# BP0964 (3-methylmercaptopropionyl-CoA dehydrogenase) in Bordetella pertussis

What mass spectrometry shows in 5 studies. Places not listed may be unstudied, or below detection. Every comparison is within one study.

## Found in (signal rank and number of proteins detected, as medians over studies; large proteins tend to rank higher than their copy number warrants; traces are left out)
cultured cells [#640 of 1500 (4 studies, 600 to 950)]

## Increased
Bordetella pertussis Tohama I cultured in Steiner-Scholte medium; hfq deletion vs wild type, both in iron-replete medium: 1.7× (n=4)
Bordetella pertussis Tohama I cultured in Steiner-Scholte medium; hfq deletion vs wild type, both in iron-depleted medium: 7.5× (n=4)
Bordetella pertussis Tohama I cells from batch bioreactor cultures in chemically defined Stainer-Scholte-derived medium; 26 h vs 22 h of batch culture: 1.8× (n=3)
Bordetella pertussis Tohama I cells grown in Stainer-Scholte medium; 50 mM MgSO4 modulating conditions vs non-modulating conditions, in wild type: 1.6× (n=5)

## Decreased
Bordetella pertussis Tohama I cultured in Steiner-Scholte medium; iron-depleted vs iron-replete medium, wild type: 6× (n=4)